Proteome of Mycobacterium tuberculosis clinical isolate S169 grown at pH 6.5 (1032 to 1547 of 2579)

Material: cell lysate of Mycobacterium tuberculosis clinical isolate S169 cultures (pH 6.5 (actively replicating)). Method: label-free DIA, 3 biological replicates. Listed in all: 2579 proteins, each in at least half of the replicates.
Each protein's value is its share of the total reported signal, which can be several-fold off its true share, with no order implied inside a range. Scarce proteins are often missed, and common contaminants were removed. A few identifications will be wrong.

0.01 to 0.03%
  Biotin-dependent 3-methylcrotonyl-coenzyme A carboxylase alpha1 subunit (accA1)
  Acetyl-coenzyme A synthetase (acsA)
  Probable amino acid decarboxylase (adi)
  Galactan 5-O-arabinofuranosyltransferase (aftA)
  Terminal beta-(1->2)-arabinofuranosyltransferase (aftB)
  Alkyl hydroperoxide reductase C (ahpC)
  Alanine racemase (alr)
  L-asparaginase (ansA)
  L-asparagine permease 2 (ansP2)
  Peptidoglycan-binding protein ArfA (arfA)
  Uncharacterized membrane protein ArfC (arfC)
  Acetylornithine aminotransferase (argD)
  Ornithine carbamoyltransferase (argF)
  Argininosuccinate lyase (argH)
  Probable shikimate 5-dehydrogenase AroE (5-dehydroshikimate reductase) (aroE)
  Putative asparagine synthetase [glutamine-hydrolyzing] (asnB)
  Probable arylsulfatase AtsB (Aryl-sulfate sulphohydrolase) (Sulfatase) (atsB)
  Possible hydrolase (atsF)
  Conserved protein (atsH)
  ATPase BagA (bagA)
  Bacterioferritin BfrA (bfr)
  Biotin synthase (bioB)
  3-methyl-2-oxobutanoate dehydrogenase subunit alpha (bkdA)
  3-methyl-2-oxobutanoate dehydrogenase subunit beta (bkdB)
  Putative non-heme bromoperoxidase BpoC (bpoC)
  Carboxylic acid reductase (car)
  Carbamoyl phosphate synthase small chain (carA)
  CRISPR-associated endoribonuclease Cas6 (cas6)
  Cellulose/chitin binding protein Rv1987 (CBD2)
  Possible cytochrome C-type biogenesis protein CcsA (ccsA)
  Cell envelope integrity protein Cei (cei)
  Putative glyoxylase CFP32 (cfp32)
  Coproporphyrinogen III oxidase (cgoX)
  Cholesterol oxidase (choD)
  Hydroxyacyl-CoA dehydrogenase ChsB1 (chsB1)
  Cytidylate kinase (cmk)
  Phosphopantetheine adenylyltransferase (coaD)
  Dephospho-CoA kinase (coaE)
  NAD-dependent protein deacylase (cobB)
  Cobalamin biosynthesis protein CobIJ (cobIJ)
  Cobalamin biosynthesis protein CobN (cobN)
  CRISPR system endoribonuclease Csm6 (csm6)
  Probable carboxylesterase Culp2 (cut2)
  Carboxylesterase Culp1 (cut7)
  Probable integral membrane cytochrome D ubiquinol oxidase (Subunit I) CydA (Cytochrome BD-I oxidase subunit I) (cydA)
  Steroid C26-monooxygenase (cyp125)
  Putative cytochrome P450 137 (cyp137)
  Sulfate adenylyltransferase subunit 2 (cysD)
  uroporphyrinogen-III C-methyltransferase (cysG)
  Adenosine 5'-phosphosulfate reductase (cysH)
  O-acetylserine sulfhydrylase (cysK1)
  O-phosphoserine sulfhydrylase (cysM)
  Sulfur carrier protein CysO (cysO)
  Cysteine--tRNA ligase (cysS)
  Putative succinyl-diaminopimelate desuccinylase DapE (dapE)
  Conserved protein (dapE2)
  Diaminopimelate epimerase (dapF)
  Thymidine phosphorylase (deoA)
  Oxygen sensor histidine kinase response regulator DevS/DosS (devS)
  Deoxyguanosinetriphosphate triphosphohydrolase-like protein (dgt)
  DNA integrity scanning protein DisA (disA)
  Chromosomal replication initiator protein DnaA (dnaA)
  DNA polymerase III subunit alpha (dnaE1)
  DNA primase (dnaG)
  Doxorubicin resistance ABC transporter permease protein DrrB (drrB)
  Dye-decolorizing peroxidase (dyp)
  ESX-1 secretion system protein EccE1 (eccE1)
  Probable enoyl-CoA hydratase EchA14 (echA14)
  Possible enoyl-CoA hydratase EchA4 (Enoyl hydrase) (Unsaturated acyl-CoA hydratase) (Crotonase) (echA4)
  Uncharacterized MFS-type transporter EfpA (efpA)
  Probable hercynylcysteine sulfoxide lyase (egtE)
  Probable endonuclease 4 (end)
  Epoxide hydrolase B (ephB)
  Probable epoxide hydrolase EphC (Epoxide hydratase) (ephC)
  ESX-1 secretion-associated protein EspA (espA)
  ESX-3 secretion-associated protein EspG3 (espG3)
  ESAT-6-like protein EsxG (esxG)
  FAD-containing monooxygenase EthA (ethA)
  Uncharacterized oxidoreductase Rv1350 (fabG2)
  3-alpha-(or 20-beta)-hydroxysteroid dehydrogenase (fabG3)
  Possible oxidoreductase FadB5 (fadB5)
  Possible fatty-acid-CoA ligase FadD16 (Fatty-acid-CoA synthetase) (Fatty-acid-CoA synthase) (fadD16)
  Medium/long-chain-fatty-acid--CoA/3-oxocholest-4-en-26-oate--CoA ligase (fadD19)
  Long-chain-fatty-acid--AMP ligase FadD26 (fadD26)
  4-hydroxyphenylalkanoate adenylyltransferase (fadD29)
  Probable acyl-CoA dehydrogenase FadE1 (fadE1)
  Probable acyl-CoA dehydrogenase FadE13 (fadE13)
  Probable acyl-CoA dehydrogenase FadE20 (fadE20)
  Probable acyl-CoA dehydrogenase FadE22 (fadE22)
  Probable acyl-CoA dehydrogenase FadE8 (fadE8)
  Alpha-methylacyl-CoA racemase (far)
  Phosphoenolpyruvate transferase (fbiA)
  Diacylglycerol acyltransferase/mycolyltransferase Ag85A (fbpA)
  Probable FEIII-dicitrate-binding periplasmic lipoprotein FecB (fecB)
  Dihydrofolate synthase/folylpolyglutamate synthase (folC)
  Bifunctional protein FolD (folD)
  2-amino-4-hydroxy-6-hydroxymethyldihydropteridine pyrophosphokinase (folK)
  Dihydropteroate synthase (folP1)
  DNA translocase FtsK (ftsK)
  Cell division protein FtsQ (ftsQ)
  UDP-glucose 4-epimerase (galE1)
  UTP--glucose-1-phosphate uridylyltransferase (galU)
  Glutamyl-tRNA(Gln) amidotransferase subunit C (gatC)
  Glycine cleavage system H protein (gcvH)
  Probable glycine dehydrogenase (decarboxylating) (gcvP)
  UDP-galactopyranose mutase (glf)
  Galactofuranosyltransferase GlfT1 (glfT1)
  Galactofuranosyltransferase GlfT2 (glfT2)
  Probable glutamine synthetase GlnA4 (Glutamine synthase) (GS-II) (glnA4)
  Glycerol kinase (glpK)
  Glycerol-3-phosphate dehydrogenase [NAD(P)+] 1 (gpsA1)
  Uroporphyrinogen decarboxylase (hemE)
  Phosphoribosyl-ATP pyrophosphatase (hisE)
  Imidazole glycerol phosphate synthase subunit HisH (hisH)
  Histidinol-phosphatase (hisN)
  Histidine--tRNA ligase (hisS)
  Probable DNA polymerase III subunit delta (holA)
  Hypoxanthine-guanine phosphoribosyltransferase (hpt)
  Heat-inducible transcription repressor HrcA (hrcA)
  Flavin-dependent monooxygenase, oxygenase subunit HsaA (hsaA)
  Iron-dependent extradiol dioxygenase (hsaC)
  4,5:9,10-diseco-3-hydroxy-5,9,17-trioxoandrosta-1(10),2-diene-4-oate hydrolase (hsaD)
  Protease HtpX homolog (htpX)
  Isocitrate dehydrogenase [NADP] 1 (icd-1)
  Isocitrate lyase (icl)
  Isoleucine--tRNA ligase (ileS)
  Acetolactate synthase large subunit IlvB1 (ilvB1)
  Acetolactate synthase large subunit IlvG (ilvG)
  Isoniazid-induced protein IniA (iniA)
  Isoniazid-induced protein IniC (iniC)
  4-diphosphocytidyl-2-C-methyl-D-erythritol kinase (ispE)
  4-hydroxy-3-methylbut-2-enyl diphosphate reductase 2 (ispH2)
  HTH-type transcriptional repressor KstR (kstR)
  Phosphatidylglycerol--prolipoprotein diacylglyceryl transferase (lgt)
  Probable ATP-dependent helicase Lhr (Large helicase-related protein) (lhr)
  Probable lipase LipE (lipE)
  Carboxylesterase/phospholipase LipF (lipF)
  Probable lipase/esterase LipG (lipG)
  Esterase LipI (lipI)
  Bifunctional lipase/adenylate cyclase LipJ (lipJ)
  Probable esterase LipO (lipO)
  Esterase LipU (lipU)
  Protein LppM (lppM)
  Probable conserved lipoprotein LppR (lppR)
  Lipoprotein LpqH (lpqH)
  Possible lipoprotein peptidase LpqM (lpqM)
  Putative lipoprotein LpqT (lpqT)
  Probable monoacyl phosphatidylinositol tetramannoside-binding protein LpqW (lpqW)
  Trehalose-binding lipoprotein LpqY (lpqY)
  Lipoprotein LprN (lprN)
  HTH-type transcriptional regulator LrpA (lrpA)
  propanoyl-CoA C-acyltransferase (ltp1)
  Diaminopimelate decarboxylase (lysA)
  Lysylphosphatidylglycerol biosynthesis bifunctional protein LysX (lysX)
  Nucleoside triphosphate pyrophosphohydrolase (mazG)
  Mce-family protein Mce1A (mce1A)
  Mce-family protein Mce1D (mce1D)
  Transcriptional repressor Mce3R (mce3R)
  Mce-family protein Mce4C (mce4C)
  Mce-family protein Mce4D (mce4D)
  Alpha-methylacyl-CoA racemase (mcr)
  Methanethiol S-methyltransferase (mddA)
  Putative isochorismate synthase MenF (menF)
  Demethylmenaquinone methyltransferase (menG)
  Methionine synthase (metH)
  Transcription-repair-coupling factor (mfd)
  Mycofactocin precursor peptide peptidase (mftE)
  Mycolic acid methyltransferase MmaA1 (mmaA1)
  Heme uptake protein MmpL11 (mmpL11)
  Phthiocerol dimycocerosate exporter MmpL7 (mmpL7)
  Probable transport accessory protein MmpS3 (mmpS3)
  Molybdopterin synthase catalytic subunit 1 (moaE1)
  Molybdopterin molybdenumtransferase 2 (moaE2)
  Possible molybdopterin biosynthesis protein MoeW (moeW)
  Signal transduction histidine-protein kinase/phosphatase MprB (mprB)
  Immunogenic protein MPT70 (mpt70)
  S-nitrosomycothiol reductase MscR (mscR)
  Mycothiol acetyltransferase (mshD)
  peptide-methionine (R)-S-oxide reductase (msrB)
  Sensor histidine kinase MtrB (mtrB)
  UDP-N-acetylglucosamine 1-carboxyvinyltransferase (murA)
  UDP-N-acetylmuramate--L-alanine ligase (murC)
  8-oxo-(d)GTP phosphatase (mutT1)
  Putative mutator protein MutT4 (mutT4)
  L-aspartate oxidase (nadB)
  Nitrate reductase alpha subunit (narG)
  Probable respiratory nitrate reductase (Beta chain) NarH (narH)
  Arylamine N-acetyltransferase (nat)
  Carboxylesterase NlhH (nlhH)
  Bifunctional NAD(P)H-hydrate repair enzyme Nnr (nnr)
  Ribonucleoside-diphosphate reductase subunit beta nrdF1 (nrdF1)
  Bifunctional oligoribonuclease and PAP phosphatase NrnA (nrnA)
  Endonuclease III (nth)
  NADH-quinone oxidoreductase subunit H (nuoH)
  NADH-quinone oxidoreductase subunit K (nuoK)
  NADH-quinone oxidoreductase subunit N (nuoN)
  Transcription antitermination protein NusB (nusB)
  Methylated-DNA--protein-cysteine methyltransferase (ogt)
  OXPP cycle protein OpcA (opcA)
  Probable 5-oxoprolinase OplA (5-oxo-L-prolinase) (Pyroglutamase) (5-OPASE) (oplA)
  Oligopeptide-binding protein OppA (oppA)
  Oligopeptide transport ATP-binding protein OppD (oppD)
  Pantothenate synthetase (panC)
  2'-acyl-2-O-sulfo-trehalose (hydroxy)phthioceranyltransferase PapA1 (papA1)
  Trehalose-2-sulfate acyltransferase PapA2 (papA2)
  Probable chromosome partitioning protein ParA (parA)
  Peptidoglycan D,D-transpeptidase PbpA (pbpA)
  aldehyde dehydrogenase (NAD(+)) (pcd)
  Probable poly(A) polymerase PcnA (Polynucleotide adenylyltransferase) (NTP polymerase) (RNA adenylating enzyme) (Poly(A) polymerase) (pcnA)
  Pyridoxine 5'-phosphate oxidase (pdxH)
  Pyridoxal 5'-phosphate synthase subunit PdxT (pdxT)
  ATP-dependent 6-phosphofructokinase isozyme 2 (pfkB)
  Phenylalanine--tRNA ligase alpha subunit (pheS)
  Phosphate-specific transport system accessory protein PhoU homolog 1 (phoU1)
  Phosphotriesterase homology protein (php)
  Serine/threonine-protein kinase PknE (pknE)
  Serine/threonine-protein kinase PknF (pknF)
  Serine/threonine-protein kinase PknH (pknH)
  Serine/threonine-protein kinase PknI (pknI)
  Methyl-branched alkylpyrone synthesis polyketide synthase-like Pks11 (pks11)
  Mycoketide-CoA synthase (pks12)
  Phospholipase C B (plcB)
  Glycerol-3-phosphate acyltransferase (plsB)
  Probable phosphomannomutase PmmA (PMM) (Phosphomannose mutase) (pmmA)
  Polyprenol-phosphate-mannose--protein mannosyltransferase (pmt)
  Penicillin-binding protein 1A (ponA1)
  PPE60
  Polyphosphate kinase (ppk)
  Phenolphthiocerol/phthiocerol polyketide synthase subunit A (ppsA)
  [Acyl-carrier-protein] phosphodiesterase PptH (pptH)
  4'-phosphopantetheinyl transferase PptT (pptT)
  Glutamate 5-kinase (proB)
  Phosphate import ATP-binding protein PstB 1 (pstB1)
  Probable protease II PtrBa [first part] (Oligopeptidase B) (ptrBa)
  Adenylosuccinate lyase (purB)
  N5-carboxyaminoimidazole ribonucleotide synthase (purK)
  Aspartate carbamoyltransferase catalytic subunit (pyrB)
  Orotate phosphoribosyltransferase (pyrE)
  Orotidine 5'-phosphate decarboxylase (pyrF)
  Bifunctional protein PyrR (pyrR)
  Protein RecA (recA)
  Probable O-antigen/lipopolysaccharide transport ATP-binding protein ABC transporter RfbE (rfbE)
  RNA helicase (rhlE)
  Riboflavin biosynthesis protein RibBA (ribBA)
  6,7-dimethyl-8-ribityllumazine synthase (ribH)
  Zinc metalloprotease Rip1 (rip1)
  dTDP-4-dehydrorhamnose 3,5-epimerase (rmlC)
  Ribonuclease 3 (rnc)
  Ribonuclease Z (rnz)
  Ribonuclease PH (rph)
  Large ribosomal subunit protein uL24 (rplX)
  Large ribosomal subunit protein bL28C (rpmB3)
  Small ribosomal subunit protein bS18A (rpsR1)
  Ribosomal RNA small subunit methyltransferase H (rsmH)
  Uncharacterized protein Rv0010c (Rv0010c)
  Uncharacterized HTH-type transcriptional regulator Rv0023 (Rv0023)
  UPF0301 protein Rv0038 (Rv0038)
  Possible transcriptional regulatory protein (Probably MarR-family) (Rv0042c)
  Uncharacterized protein Rv0048c (Rv0048c)
  Uncharacterized ABC transporter permease Rv0072 (Rv0072)
  Probable oxidoreductase (Rv0077c)
  Nucleotidyl transferase AbiEii/AbiGii toxin family protein (Rv0078A)
  Uncharacterized protein (Rv0108c)
  Probable transcriptional regulatory protein (Possibly TetR-family) (Rv0158)
  Possible oxidoreductase (Rv0161)
  Probable conserved Mce associated transmembrane protein (Rv0176)
  Uncharacterized protein (Rv0184)
  Uncharacterized HTH-type transcriptional regulator Rv0196 (Rv0196)
  NYN domain-containing protein (Rv0207c)
  Double hotdog hydratase (Rv0216)
  Probable aldehyde dehydrogenase (Rv0223c)
  Carboxyltransferase domain-containing protein (Rv0263c)
  Alpha/beta hydrolase (Rv0272c)
  Possible muconolactone isomerase (Rv0316)
  Possible dehydrogenase/reductase (Rv0331)
  Conserved protein (Rv0332)
  Probable conserved membrane protein (Rv0361)
  Beta lactamase like protein (Rv0406c)
  Conserved ATPase (Rv0435c)
  Probable peptidase (Rv0457c)
  Protein Rv0461 (Rv0461)
  Uncharacterized HTH-type transcriptional regulator Rv0472c (Rv0472c)
  Hydrolase Rv0480c (Rv0480c)
  Uncharacterized protein Rv0487 (Rv0487)
  Uncharacterized GMC-type oxidoreductase Rv0492c (Rv0492c)
  Uncharacterized protein Rv0501 (Rv0501)
  Conserved protein (Rv0546c)
  Fatty acyl-CoA reductase Rv0547c (Rv0547c)
  Probable transcriptional regulatory protein (Possibly ArsR-family) (Rv0576)
  Possible exported protein (Rv0633c)
  Possible glyoxalase II (Hydroxyacylglutathione hydrolase) (GLX II) (Rv0634c)
  Possible sugar kinase (Rv0650)
  Carotenoid cleavage oxygenase (Rv0654)
  Neutral ceramidase (Rv0669c)
  Uncharacterized HTH-type transcriptional regulator Rv0681 (Rv0681)
  DUF2332 domain-containing protein (Rv0690c)
  Uncharacterized HIT-like protein Rv0759c (Rv0759c)
  Protein Rv0786c (Rv0786c)
  Bacterial SCP orthologue domain-containing protein (Rv0807)
  Conserved protein (Rv0811c)
  Bifunctional aminodeoxychorismate lyase / D-amino acid transaminase (Rv0812)
  Transcriptional regulatory protein (Rv0818)
  Conserved protein (Rv0825c)
  Putative S-adenosyl-L-methionine-dependent methyltransferase Rv0830 (Rv0830)
  Uncharacterized protein Rv0875c (Rv0875c)
  HTH-type transcriptional regulator Rv0880 (Rv0880)
  Uncharacterized protein Rv0906 (Rv0906)
  Dioxygenase (Rv0913c)
  Uncharacterized protein Rv0940c (Rv0940c)
  STAS domain-containing protein (Rv0941c)
  Uncharacterized protein Rv0966c (Rv0966c)
  DUF5642 domain-containing protein (Rv0999)
  Conserved protein (Rv1059)
  Conserved protein (Rv1069c)
  Possible glycosyl hydrolase (Rv1096)
  Conserved protein (Rv1117)
  Conserved protein (Rv1118c)
  Probable aminotransferase Rv1178 (Rv1178)
  Helicase ATP-binding domain-containing protein (Rv1179c)
  Conserved protein (Rv1194c)
  Conserved protein (Rv1209)
  Conserved protein (Rv1211)
  Probable conserved integral membrane protein (Rv1216c)
  Multidrug efflux system permease protein Rv1217c (Rv1217c)
  Uncharacterized protein Rv1260 (Rv1260)
  Uncharacterized protein Rv1265 (Rv1265)
  Uncharacterized protein Rv1276c (Rv1276c)
  Uncharacterized protein Rv1312 (Rv1312)
  Corrinoid adenosyltransferase (Rv1314c)
  Uncharacterized protein Rv1319c (Rv1319c)
  Uncharacterized protein Rv1339 (Rv1339)
  dITP/XTP pyrophosphatase (Rv1341)
  Uncharacterized protein Rv1362c (Rv1362c)
  Uncharacterized protein Rv1363c (Rv1363c)
  Transferase (Rv1377c)
  Nucleotide-binding protein Rv1421 (Rv1421)
  Conserved protein (Rv1429)
  Iron-sulfur cluster assembly SufBD family protein Rv1462 (Rv1462)
  Conserved protein (Rv1466)
  Conserved membrane protein (Rv1487)
  Uncharacterised methyltransferase Rv1498c (Rv1498c)
  Uncharacterized protein Rv1502 (Rv1502)
  Uncharacterized protein Rv1507c (Rv1507c)
  Probable sugar transferase (Rv1516c)
  Conserved protein (Rv1531)
  Putative monooxygenase Rv1533 (Rv1533)
  Uncharacterized RNA pseudouridine synthase Rv1540 (Rv1540)
  Uncharacterized HTH-type transcriptional regulator Rv1556 (Rv1556)
  Rv1566c
  Conserved protein (Rv1593c)
  Methyltransferase type 11 domain-containing protein (Rv1597)
  Conserved protein (Rv1628c)
  Adenylate cyclase (ATP pyrophosphate-lyase) (Adenylyl cyclase) (Rv1647)
  Probable second part of macrolide-transport ATP-binding protein ABC transporter (Rv1667c)
  Probable first part of macrolide-transport ATP-binding protein ABC transporter (Rv1668c)
  Probable conserved ATP-binding protein ABC transporter (Rv1687c)
  D-glycerol 3-phosphate phosphatase (Rv1692)
  Uncharacterized protein Rv1708 (Rv1708)
  Uncharacterized RNA pseudouridine synthase Rv1711 (Rv1711)
  Possible carboxylase (Rv1722)
  Encapsulin nanocompartment protein Rv1762c (Rv1762c)
  DAPG hydrolase PhiG domain-containing protein (Rv1775)
  UPF0749 protein Rv1823 (Rv1823)
  Uncharacterized HTH-type transcriptional regulator Rv1830 (Rv1830)
  Uncharacterized protein Rv1841c (Rv1841c)
  Probable CoA-transferase Rv1866 (Rv1866)
  Uncharacterized protein (Rv1874)
  Putative S-adenosyl-L-methionine-dependent methyltransferase Rv1896c (Rv1896c)
  Probable membrane protein (Rv1920)
  Conserved protein (Rv1977)
  Helicase ATP-binding domain-containing protein (Rv2024c)
  5'-3' exonuclease (Rv2090)
  Probable integral membrane protein (Rv2113)
  DUF503 domain-containing protein (Rv2117)
  Ribbon-helix-helix protein CopG domain-containing protein (Rv2132)
  Conserved protein (Rv2135c)
  Uncharacterized protein (Rv2137c)
  Purine nucleoside phosphorylase Rv2149c (Rv2149c)
  Conserved protein (Rv2183c)
  Uncharacterized protein Rv2206 (Rv2206)
  Possible oxidoreductase (Rv2263)
  Putative diacyglycerol O-acyltransferase Rv2285 (Rv2285)
  Uncharacterized protein Rv2305 (Rv2305)
  Conserved protein (Rv2327)
  Uncharacterized protein (Rv2360c)
  Trehalase (Rv2402)
  Conserved protein (Rv2410c)
  AAA+ ATPase domain-containing protein (Rv2426c)
  Possible alanine and proline rich membrane protein (Rv2473)
  Conserved protein (Rv2510c)
  Antitermination protein NusB (Rv2532c)
  Conserved protein (Rv2548A)
  Putative pre-16S rRNA nuclease (Rv2554c)
  UPF0047 protein Rv2556c (Rv2556c)
  Uncharacterized NTE family protein Rv2565 (Rv2565)
  Long conserved protein (Rv2566)
  Uncharacterized protein Rv2567 (Rv2567)
  Uncharacterized protein Rv2569c (Rv2569c)
  Uncharacterized protein Rv2574 (Rv2574)
  Uncharacterized protein Rv2581c (Rv2581c)
  Probable conserved membrane protein (Rv2609c)
  Conserved protein (Rv2616)
  Uncharacterized protein Rv2658c (Rv2658c)
  Possible secreted protease (Rv2672)
  Conserved hypothetical alanine rich protein (Rv2681)
  Fluoroquinolones export ATP-binding protein Rv2688c (Rv2688c)
  Conserved protein (Rv2694c)
  Conserved alanine and glycine and valine rich protein (Rv2696c)
  Uncharacterized protein Rv2716 (Rv2716)
  Possible alanine rich transferase (Rv2739c)
  Uncharacterized protein Rv2742A (Rv2742A)
  S-adenosyl-L-methionine-dependent methyltransferase (Rv2751)
  Probable membrane protein (Rv2799)
  Conserved alanine rich protein (Rv2844)
  HTH-type transcriptional repressor Rv2887 (Rv2887)
  Uncharacterized protein Rv2901c (Rv2901c)
  Uncharacterized protein Rv2927c (Rv2927c)
  Methyltransferase type 12 domain-containing protein (Rv2954c)
  PGL/p-HBAD biosynthesis rhamnosyltransferase (Rv2962c)
  Conserved protein (Rv3013)
  Probable acetyltransferase Rv3034c (Rv3034c)
  Protein Rv3035 (Rv3035)
  NADPH-dependent FMN reductase-like domain-containing protein (Rv3054c)
  Cyclase (Rv3076)
  Conserved protein (Rv3079c)
  Putative diacyglycerol O-acyltransferase Rv3087 (Rv3087)
  Conserved protein (Rv3091)
  Methyltransferase domain-containing protein (Rv3120)
  endopeptidase La (Rv3194c)
  Putative glutaredoxin Rv3198A (Rv3198A)
  Conserved protein (Rv3207c)
  Conserved protein (Rv3210c)
  Conserved alanine valine rich protein (Rv3212)
  Conserved protein (Rv3218)
  Probable fatty acyl-CoA transferase Rv3272 (Rv3272)
  2-oxoadipate dioxygenase/decarboxylase (Rv3292)
  Conserved protein (Rv3304)
  Probable transposase fusion protein (Rv3327)
  Probable aminotransferase Rv3329 (Rv3329)
  Probable conserved integral membrane protein (Rv3335c)
  Uncharacterized methyltransferase Rv3342 (Rv3342)
  Serine protease inhibitor Rv3364c (Rv3364c)
  Phosphatase Rv3376 (Rv3376)
  dTDP-4-amino-4,6-dideoxyglucose formyltransferase (Rv3404c)
  Possible conserved transmembrane protein (Rv3437)
  Conserved protein (Rv3438)
  Conserved protein (Rv3463)
  Conserved hypothetical Mce associated alanine and valine rich protein (Rv3493c)
  Probable short-chain type dehydrogenase/reductase (Rv3548c)
  Conserved hypothetical alanine and leucine rich protein (Rv3603c)
  DNA polymerase III subunit delta' (Rv3644c)
  Uncharacterized membrane protein Rv3691 (Rv3691)
  Possible conserved membrane protein (Rv3695)
  Delta(24)-sterol reductase (Rv3719)
  Protein Rv3753c (Rv3753c)
  Probable conserved transmembrane protein alanine and leucine rich (Rv3779)
  Decaprenyl-phosphate phosphoribosyltransferase (Rv3806c)
  Conserved protein (Rv3813c)
  Possible acyltransferase (Rv3814c)
  Possible acyltransferase (Rv3815c)
  Uncharacterized protein (Rv3819)
  Probable phosphoglycerate mutase (Phosphoglyceromutase) (Phosphoglycerate phosphomutase) (Rv3837c)
  Putative oxidoreductase SadH (sadH)
  Probable succinyl-CoA:3-ketoacid coenzyme A transferase subunit A (scoA)
  Possible segregation and condensation protein ScpB (scpB)
  succinate dehydrogenase (sdhB)
  Succinate dehydrogenase 2 membrane subunit SdhC (sdhC)
  SecB-like chaperone Rv1957 (secBL)
  ECF RNA polymerase sigma factor SigD (sigD)
  ECF RNA polymerase sigma factor SigK (sigK)
  Chromosome partition protein Smc (smc)
  Thiamine-phosphate synthase (thiE)
  Thiazole synthase (thiG)
  Thiamine-monophosphate kinase (thiL)
  Thymidylate synthase ThyA (thyA)
  Trehalose synthase/amylase TreS (treS)
  tRNA (guanine-N(7)-)-methyltransferase (trmB)
  tRNA (guanine-N(1)-)-methyltransferase (trmD)
  Anthranilate phosphoribosyltransferase (trpD)
  Anthranilate synthase component 2 (trpG)
  Tryptophan--tRNA ligase (trpS)
  Large ribosomal subunit assembly factor BipA (typA)
  Urease subunit gamma (ureA)
  Putative antitoxin VapB10 (vapB10)
  Antitoxin VapB32 (vapB32)
  Antitoxin VapB39 (vapB39)
  Antitoxin VapB43 (vapB43)
  Ribonuclease VapC1 (vapC1)
  Ribonuclease VapC27 (vapC27)
  DNA 3'-5' helicase XPB (XPB)
  Conserved integral membrane protein YrbE1B (yrbE1B)

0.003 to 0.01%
  Probable aldehyde dehydrogenase NAD dependent AldA (Aldehyde dehydrogenase [NAD+]) (aldA)
  3-dehydroquinate dehydratase (aroQ)
  Probable beta-glucosidase BglS (Gentiobiase) (Cellobiase) (Beta-D-glucoside glucohydrolase) (bglS)
  Diacylglycerol kinase (dagK)
  DNA ADP-ribosyl glycohydrolase (darG)
  Glycerol-3-phosphate dehydrogenase 2 (glpD2)
  Putative toxin HigB2 (higB2)
  Probable hydratase (hsaE)
  4-hydroxy-2-oxohexanoate aldolase (hsaF)
  DNA ligase C (ligC)
  Mycosin-1 (mycP1)
  Probable O-methyltransferase Omt (omt)
  Phthiocerol/phthiodiolone dimycocerosyl transferase (papA5)
  Phosphate-specific transport system accessory protein PhoU homolog 2 (phoU2)
  Putative glycosyltransferases (pimF)
  Uncharacterized protein Rv0647c (Rv0647c)
  Conserved protein (Rv1100)
  Uncharacterized protein Rv1320c (Rv1320c)
  Protein Rv1367c (Rv1367c)
  Conserved protein (Rv2042c)
  Uncharacterized oxidoreductase Rv2073c (Rv2073c)
  Conserved protein (Rv2409c)
  Conserved protein (Rv3038c)
  Ribosome small subunit-dependent GTPase A (Rv3228)
  Putative antitoxin VapB1 (vapB1)